# GH15728p (Dmel\CG13917) in Drosophila melanogaster [Q9W0D3]

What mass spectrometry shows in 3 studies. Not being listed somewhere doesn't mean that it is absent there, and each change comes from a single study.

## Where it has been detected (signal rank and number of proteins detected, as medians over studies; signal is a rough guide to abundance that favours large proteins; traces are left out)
- prepupa	rank 4700 of 6900 (1 study)

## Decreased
- indirect flight muscles of adult Drosophila melanogaster; salm knockdown vs wild type: 1.9× (n=2)

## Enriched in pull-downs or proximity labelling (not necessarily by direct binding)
- anti-GFP pull-downs from ovaries of transgenic Drosophila melanogaster flies; Hrp48-GFP pull-down vs GFP alone: quantified only in Hrp48 (n=3)
- anti-GFP pull-downs from ovaries of transgenic Drosophila melanogaster flies; Vasa-GFP pull-down vs GFP alone: quantified only in Vasa (n=3)

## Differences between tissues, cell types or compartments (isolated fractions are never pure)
- Drosophila melanogaster; jump muscle vs flight muscle: 3.5× lower (n=2)